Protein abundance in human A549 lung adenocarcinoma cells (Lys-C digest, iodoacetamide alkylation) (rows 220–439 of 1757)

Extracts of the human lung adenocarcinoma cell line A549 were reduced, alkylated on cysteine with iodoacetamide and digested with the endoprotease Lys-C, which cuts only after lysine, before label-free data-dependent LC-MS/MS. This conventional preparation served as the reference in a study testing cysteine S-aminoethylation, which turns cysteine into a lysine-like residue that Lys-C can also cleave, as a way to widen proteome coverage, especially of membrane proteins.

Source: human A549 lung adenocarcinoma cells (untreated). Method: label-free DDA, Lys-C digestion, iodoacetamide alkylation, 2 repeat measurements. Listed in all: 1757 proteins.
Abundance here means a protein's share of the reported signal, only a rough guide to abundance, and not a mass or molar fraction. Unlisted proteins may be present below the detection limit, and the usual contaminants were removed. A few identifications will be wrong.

COX5B (Cytochrome c oxidase subunit 5B, mitochondrial): 0.082%; TXN (Thioredoxin): 0.081%; RPS5 (Small ribosomal subunit protein uS7): 0.08%; PCBP1 (Poly(rC)-binding protein 1): 0.08%; MVP (Major vault protein): 0.079%; RPS20 (Small ribosomal subunit protein uS10): 0.078%; SF3B2 (Splicing factor 3B subunit 2): 0.078%; CAVIN1 (Caveolae-associated protein 1): 0.078%; NDUFA5 (NADH dehydrogenase [ubiquinone] 1 alpha subcomplex subunit 5): 0.077%; SEPTIN9 (Septin-9): 0.077%; DDX1 (ATP-dependent RNA helicase DDX1): 0.077%; RPS15 (Small ribosomal subunit protein uS19): 0.075%; H2AC6 (Histone H2A type 1-C): 0.075%; YWHAE (14-3-3 protein epsilon): 0.074%; HSPA4L (Heat shock 70 kDa protein 4L): 0.074%, seen in 1 of 2; RPL4 (Large ribosomal subunit protein uL4): 0.073%; SET (Protein SET): 0.073%; CAST (Calpastatin): 0.073%; RPL13A/RPL13AP3 (Large ribosomal subunit protein uL13): 0.073%; TXNRD1 (Thioredoxin reductase 1, cytoplasmic): 0.072%; PSMA2 (Proteasome subunit alpha type-2): 0.072%; RPL27 (Large ribosomal subunit protein eL27): 0.071%; HNRNPR (Heterogeneous nuclear ribonucleoprotein R): 0.07%; TRIM28 (Transcription intermediary factor 1-beta): 0.07%; UQCRC2 (Cytochrome b-c1 complex subunit 2, mitochondrial): 0.07%; TGM2 (Protein-glutamine gamma-glutamyltransferase 2): 0.07%; RPS16 (Small ribosomal subunit protein uS9): 0.07%; EIF3G (Eukaryotic translation initiation factor 3 subunit G): 0.068%; ILF2 (Interleukin enhancer-binding factor 2): 0.068%.
COX5A (Cytochrome c oxidase subunit 5A, mitochondrial): 0.068%; BCAP31 (B-cell receptor-associated protein 31): 0.068%; RPL3 (Large ribosomal subunit protein uL3): 0.067%; H1-10 (Histone H1.10): 0.067%; RSL1D1 (Ribosomal L1 domain-containing protein 1): 0.067%; DYNC1H1 (Cytoplasmic dynein 1 heavy chain 1): 0.066%; HNRNPF (Heterogeneous nuclear ribonucleoprotein F): 0.066%; DDX39B (Spliceosome RNA helicase DDX39B): 0.066%; NOP2 (28S rRNA (cytosine(4447)-C(5))-methyltransferase): 0.066%; RANBP2 (E3 SUMO-protein ligase RanBP2): 0.065%; UBA52/UBB/UBC (Ubiquitin-ribosomal protein eL40 fusion protein): 0.065%, seen in 1 of 2; DLD (Dihydrolipoyl dehydrogenase, mitochondrial): 0.064%; SUB1 (Activated RNA polymerase II transcriptional coactivator p15): 0.063%; NOLC1 (Nucleolar and coiled-body phosphoprotein 1): 0.063%; PFDN5 (Prefoldin subunit 5): 0.063%; ATP2B1 (Plasma membrane calcium-transporting ATPase 1): 0.063%; MDH1 (Malate dehydrogenase, cytoplasmic): 0.063%; PDLIM1 (PDZ and LIM domain protein 1): 0.063%; HSPA4 (Heat shock 70 kDa protein 4): 0.062%; DDX5 (Probable ATP-dependent RNA helicase DDX5): 0.062%; NUCB1 (Nucleobindin-1): 0.062%; HNRNPC/HNRNPCL1/HNRNPCL2 (Heterogeneous nuclear ribonucleoproteins C1/C2): 0.062%; RPL27A (Large ribosomal subunit protein uL15): 0.062%; IGF2BP1 (Insulin-like growth factor 2 mRNA-binding protein 1): 0.061%; STOML2 (Stomatin-like protein 2, mitochondrial): 0.061%; DTYMK (Thymidylate kinase): 0.061%; RPL19 (Large ribosomal subunit protein eL19): 0.061%; IMPDH2 (Inosine-5'-monophosphate dehydrogenase 2): 0.061%; CTNNA1 (Catenin alpha-1): 0.061%.
ARHGDIA (Rho GDP-dissociation inhibitor 1): 0.061%; BCLAF1 (Bcl-2-associated transcription factor 1): 0.06%; ALDH3A2 (Aldehyde dehydrogenase family 3 member A2): 0.06%; TALDO1 (Transaldolase): 0.06%; PAICS (Bifunctional phosphoribosylaminoimidazole carboxylase/phosphoribosylaminoimidazole succinocarboxamide synthetase): 0.06%; RARS1 (Arginine--tRNA ligase, cytoplasmic): 0.06%; SF3A1 (Splicing factor 3A subunit 1): 0.059%; DDX21 (Nucleolar RNA helicase 2): 0.059%; VAPB (Vesicle-associated membrane protein-associated protein B/C): 0.059%; PSMC3 (26S proteasome regulatory subunit 6A): 0.059%; HMGB1 (High mobility group protein B1): 0.059%; NSFL1C (NSFL1 cofactor p47): 0.059%; APEX1 (DNA repair nuclease/redox regulator APEX1): 0.058%; RDX (Radixin): 0.058%; RAP1B/RAP1BL (Ras-related protein Rap-1b): 0.058%; KPNB1 (Importin subunit beta-1): 0.058%; MYOF (Myoferlin): 0.058%; PPP1CA (Serine/threonine-protein phosphatase PP1-alpha catalytic subunit): 0.057%; MCM6 (DNA replication licensing factor MCM6): 0.057%; MTDH (Protein LYRIC): 0.056%; EIF3A (Eukaryotic translation initiation factor 3 subunit A): 0.056%; PRDX3 (Thioredoxin-dependent peroxide reductase, mitochondrial): 0.056%; EPB41L1 (Band 4.1-like protein 1): 0.055%; U2AF2 (Splicing factor U2AF 65 kDa subunit): 0.054%; H1-0 (Histone H1.0): 0.054%; NDUFS1 (NADH-ubiquinone oxidoreductase 75 kDa subunit, mitochondrial): 0.054%; SUMO2 (Small ubiquitin-related modifier 2): 0.053%; RPL32 (Large ribosomal subunit protein eL32): 0.053%; GOT2 (Aspartate aminotransferase, mitochondrial): 0.052%.
FAF2 (FAS-associated factor 2): 0.052%; PPP2R1A (Serine/threonine-protein phosphatase 2A 65 kDa regulatory subunit A alpha isoform): 0.052%; GLRX3 (Glutaredoxin-3): 0.051%; IARS2 (Isoleucine--tRNA ligase, mitochondrial): 0.051%; PDAP1 (28 kDa heat- and acid-stable phosphoprotein): 0.051%; UGP2 (UTP--glucose-1-phosphate uridylyltransferase): 0.051%; CAP1 (Adenylyl cyclase-associated protein 1): 0.051%; CHCHD3 (MICOS complex subunit MIC19): 0.051%; RPS2 (Small ribosomal subunit protein uS5): 0.05%; SERBP1 (SERPINE1 mRNA-binding protein 1): 0.05%; SRP14 (Signal recognition particle 14 kDa protein): 0.05%; IQGAP1 (Ras GTPase-activating-like protein IQGAP1): 0.049%; HYOU1 (Hypoxia up-regulated protein 1): 0.049%; PSMC4 (26S proteasome regulatory subunit 6B): 0.049%; DLST (Dihydrolipoyllysine-residue succinyltransferase component of 2-oxoglutarate dehydrogenase complex, mitochondrial): 0.049%; BTF3 (Transcription factor BTF3): 0.049%; UCHL1 (Ubiquitin carboxyl-terminal hydrolase isozyme L1): 0.048%; ALCAM (CD166 antigen): 0.048%; DNAJA1 (DnaJ homolog subfamily A member 1): 0.048%; ACIN1 (Apoptotic chromatin condensation inducer in the nucleus): 0.048%; EEF1D (Elongation factor 1-delta): 0.048%; ERP29 (Endoplasmic reticulum resident protein 29): 0.048%; TXNDC5 (Thioredoxin domain-containing protein 5): 0.047%; FEN1 (Flap endonuclease 1): 0.047%; TPM3 (Tropomyosin alpha-3 chain): 0.047%; ATP5PD (ATP synthase peripheral stalk subunit d, mitochondrial): 0.047%; DHX9 (ATP-dependent RNA helicase A): 0.047%; AGR2 (Anterior gradient protein 2 homolog): 0.047%; MATR3 (Matrin-3): 0.047%.
GCN1 (Stalled ribosome sensor GCN1): 0.047%; SUCLG1 (Succinate--CoA ligase [ADP/GDP-forming] subunit alpha, mitochondrial): 0.047%; CAPZA1 (F-actin-capping protein subunit alpha-1): 0.046%; SSB (Lupus La protein): 0.046%; ACAT1 (Acetyl-CoA acetyltransferase, mitochondrial): 0.046%; CDC5L (Cell division cycle 5-like protein): 0.046%; NONO (Non-POU domain-containing octamer-binding protein): 0.045%; YWHAB (14-3-3 protein beta/alpha): 0.045%; PPA1 (Inorganic pyrophosphatase): 0.045%; MCM3 (DNA replication licensing factor MCM3): 0.045%; DDX3X (ATP-dependent RNA helicase DDX3X): 0.044%; HINT2 (Adenosine 5'-monophosphoramidase HINT2): 0.044%; ACOT13 (Acyl-coenzyme A thioesterase 13): 0.044%; SNW1 (SNW domain-containing protein 1): 0.044%; PSPC1 (Paraspeckle component 1): 0.044%; USP5 (Ubiquitin carboxyl-terminal hydrolase 5): 0.043%; PSMA7 (Proteasome subunit alpha type-7): 0.043%; SEPTIN2 (Septin-2): 0.043%; RAB7A (Ras-related protein Rab-7a): 0.043%; GORASP2 (Golgi reassembly-stacking protein 2): 0.043%; SHTN1 (Shootin-1): 0.043%; CDK11B/CDK11A (Cyclin-dependent kinase 11B): 0.043%, seen in 1 of 2; KHDRBS1 (KH domain-containing, RNA-binding, signal transduction-associated protein 1): 0.043%; REEP5 (Receptor expression-enhancing protein 5): 0.043%; AKAP12 (A-kinase anchor protein 12): 0.043%; HIP1R (Huntingtin-interacting protein 1-related protein): 0.043%, seen in 1 of 2; RUVBL1 (RuvB-like 1): 0.043%; GPD2 (Glycerol-3-phosphate dehydrogenase, mitochondrial): 0.042%, seen in 1 of 2; PDCD5 (Programmed cell death protein 5): 0.042%.
CCAR2 (Cell cycle and apoptosis regulator protein 2): 0.042%; AAR2 (Protein AAR2 homolog): 0.041%, seen in 1 of 2; RALY (RNA-binding protein Raly): 0.041%; GSR (Glutathione reductase, mitochondrial): 0.041%; HSPH1 (Heat shock protein 105 kDa): 0.041%; EIF5B (Eukaryotic translation initiation factor 5B): 0.041%; DSP (Desmoplakin): 0.041%; MYO1B (Unconventional myosin-Ib): 0.041%; NME2 (Nucleoside diphosphate kinase B): 0.04%; PTMS (Parathymosin): 0.04%; TNS3 (Tensin-3): 0.04%; HDGF (Hepatoma-derived growth factor): 0.04%; SF3B1 (Splicing factor 3B subunit 1): 0.04%; MARCKSL1 (MARCKS-related protein): 0.04%; SERPINH1 (Serpin H1): 0.039%; SNU13 (NHP2-like protein 1): 0.039%; RBBP4 (Histone-binding protein RBBP4): 0.039%; STOM (Stomatin): 0.039%; PRKCSH (Glucosidase 2 subunit beta): 0.039%; RAB10 (Ras-related protein Rab-10): 0.039%; ACAA2 (3-ketoacyl-CoA thiolase, mitochondrial): 0.039%; RAB2A (Ras-related protein Rab-2A): 0.039%; CRYZ (Quinone oxidoreductase): 0.038%; SF1 (Splicing factor 1): 0.038%; ALYREF (THO complex subunit 4): 0.038%; NEDD8 (Ubiquitin-like protein NEDD8): 0.038%; SOD1 (Superoxide dismutase [Cu-Zn]): 0.038%; SRRM2 (Serine/arginine repetitive matrix protein 2): 0.038%; NUP62 (Nuclear pore glycoprotein p62): 0.038%.
RPS12 (Small ribosomal subunit protein eS12): 0.038%; HSPA2 (Heat shock-related 70 kDa protein 2): 0.038%; SUCLG2 (Succinate--CoA ligase [GDP-forming] subunit beta, mitochondrial): 0.038%; STRAP (Serine-threonine kinase receptor-associated protein): 0.038%; SLC25A3 (Solute carrier family 25 member 3): 0.037%; PGRMC1 (Membrane-associated progesterone receptor component 1): 0.037%, seen in 1 of 2; SARNP (SAP domain-containing ribonucleoprotein): 0.037%; PSMB7 (Proteasome subunit beta type-7): 0.037%; GLUD1/GLUD2 (Glutamate dehydrogenase 1, mitochondrial): 0.037%; EIF1AX/EIF1AY (Eukaryotic translation initiation factor 1A, X-chromosomal): 0.037%; CBX3 (Chromobox protein homolog 3): 0.037%; KIF5B (Kinesin-1 heavy chain): 0.037%; NOP58 (Nucleolar protein 58): 0.037%; CRIP1 (Cysteine-rich protein 1): 0.037%; PCNP (PEST proteolytic signal-containing nuclear protein): 0.036%; CORO1C (Coronin-1C): 0.036%; LMNB2 (Lamin-B2): 0.036%; DSG2 (Desmoglein-2): 0.036%; CIRBP (Cold-inducible RNA-binding protein): 0.036%; FAU (Ubiquitin-like FUBI-ribosomal protein eS30 fusion protein): 0.036%; TMCO1 (Calcium load-activated calcium channel): 0.036%; GDI2 (Rab GDP dissociation inhibitor beta): 0.036%; FKBP4 (Peptidyl-prolyl cis-trans isomerase FKBP4): 0.036%; PDCD6IP (Programmed cell death 6-interacting protein): 0.035%; SEPTIN11 (Septin-11): 0.035%; SND1 (Staphylococcal nuclease domain-containing protein 1): 0.035%; ACSL3 (Fatty acid CoA ligase Acsl3): 0.035%; NASP (Nuclear autoantigenic sperm protein): 0.035%; CSE1L (Exportin-2): 0.035%.
SNRNP70 (U1 small nuclear ribonucleoprotein 70 kDa): 0.035%; FASN (Fatty acid synthase): 0.035%; RPL28 (Large ribosomal subunit protein eL28): 0.035%; RPS25 (Small ribosomal subunit protein eS25): 0.035%; YWHAQ (14-3-3 protein theta): 0.035%; TJP1 (Tight junction protein 1): 0.034%; RPL21 (Large ribosomal subunit protein eL21): 0.034%; COPE (Coatomer subunit epsilon): 0.034%; HIBADH (3-hydroxyisobutyrate dehydrogenase, mitochondrial): 0.033%; CDC37 (Hsp90 co-chaperone Cdc37): 0.033%; PUF60 (Poly(U)-binding-splicing factor PUF60): 0.033%; IARS1 (Isoleucine--tRNA ligase, cytoplasmic): 0.033%; NAP1L4 (Nucleosome assembly protein 1-like 4): 0.033%; TCOF1 (Treacle protein): 0.033%; UTP14A (U3 small nucleolar RNA-associated protein 14 homolog A): 0.033%; ATP6V1A (V-type proton ATPase catalytic subunit A): 0.032%; SMC4 (Structural maintenance of chromosomes protein 4): 0.032%.